# ldh2, L-lactate dehydrogenase 2 in Staphylococcus aureus

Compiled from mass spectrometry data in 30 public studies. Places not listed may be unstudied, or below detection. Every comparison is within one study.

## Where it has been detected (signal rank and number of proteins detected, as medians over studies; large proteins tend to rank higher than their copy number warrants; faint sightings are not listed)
cultured cells	#120 of 1300 (22 studies, middle half 39 to 160)
kidney abscess (Mus musculus with Staphylococcus aureus)	#760 of 2100 (1 study)
abscess interface (Mus musculus with Staphylococcus aureus)	#1500 of 2200 (1 study)

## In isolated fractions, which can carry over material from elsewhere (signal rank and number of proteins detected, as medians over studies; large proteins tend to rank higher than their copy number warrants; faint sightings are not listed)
cultured cells, cell surface	#40 of 560 (3 studies, 4 to 190)
cultured cells, culture medium	#100 of 590 (3 studies, 51 to 250)
cultured cells, insoluble fraction	#140 of 600 (1 study)
cultured cells, cytoplasm	#150 of 730 (1 study)

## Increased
pooled human serum (2 h) vs RPMI 1640 medium (2 h) — Staphylococcus aureus strain BPH2760 cultured cells — 2.2x (n=6)
pooled human serum (2 h) vs RPMI 1640 medium (2 h) — Staphylococcus aureus strain BPH2819 cultured cells — 1.6x (n=6)
A549 cell infection environment vs TSB medium — ciprofloxacin-resistant Staphylococcus aureus (strain NCTC 8325 background) — 2.9x (n=3)
A549 cell infection environment vs TSB medium — ciprofloxacin-sensitive Staphylococcus aureus (strain NCTC 8325 background) — 4.7x (n=3)
monensin-resistant mutant 2 vs susceptible parent strain — Staphylococcus aureus USA300 JE2 strains grown in Mueller-Hinton broth — 2x (n=2)
monensin-resistant mutant 3 vs susceptible parent strain — Staphylococcus aureus USA300 JE2 strains grown in Mueller-Hinton broth — 1.8x (n=2)
monensin-resistant mutant 4 vs susceptible parent strain — Staphylococcus aureus USA300 JE2 strains grown in Mueller-Hinton broth — 4.1x (n=2)
16 h vs 3 h of growth — cells of Staphylococcus aureus USA300 LAC grown in TSB — 2x (n=4)
growth in milk vs growth on bovine serum — Staphylococcus aureus JE2 (MRSA) cultures grown on agar — 2.1x (n=5)

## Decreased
nanopillar surface NW-850-5 vs smooth titanium control surface — Staphylococcus aureus Newman cells recovered from titanium discs after 24 h — 2x (n=3)
crizotinib (0.5x MIC, 1 h) vs untreated — S. aureus Newman cultured in TSB — 3.6x (n=3)
crizotinib (0.5x MIC, 2 h) vs untreated — S. aureus Newman cultured in TSB — 5.5x (n=3)
3.13 µM I16 vs DMSO, exponential phase — Staphylococcus aureus NCTC 8325 cultures in exponential growth phase — 1.5x (n=3)
6 µM L15 (5 h) vs DMSO — Staphylococcus aureus USA300 Lac (JE2) cells — 1.7x (n=4)
cefazolin (16 µg/mL) vs untreated — Staphylococcus aureus USA300 JE2 cultures in BHI broth — 2.3x (n=3)
growth on bovine serum vs growth on BHI — Staphylococcus aureus JE2 (MRSA) cultures grown on agar — 1.8x (n=5)